**KYAT3 – Cysteine-S-conjugate beta-lyase 2, Gallus gallus**

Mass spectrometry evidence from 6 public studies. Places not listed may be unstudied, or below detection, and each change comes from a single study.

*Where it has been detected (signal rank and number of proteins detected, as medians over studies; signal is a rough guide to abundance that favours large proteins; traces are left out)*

liver | rank 1100 of 5300 (1 study)
DT40 cells | rank 2000 of 4100 (1 study)
brain | rank 3100 of 6300 (1 study)
midbrain | rank 3000 of 5800 (1 study)
chondrogenic micromass culture | rank 3100 of 5900 (1 study)

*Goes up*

day 15 vs day 1 of chondrogenic culture [chondrogenic micromass cultures from chicken embryonic limb bud chondroprogenitor cells]: 2.8x (n=3)
day 6 vs day 1 of chondrogenic culture [chondrogenic micromass cultures from chicken embryonic limb bud chondroprogenitor cells]: 3.5x (n=3)

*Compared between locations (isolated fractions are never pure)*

migrasomes (collagen) vs cell body [Gallus gallus embryo cells]: 1.4x lower (n=3)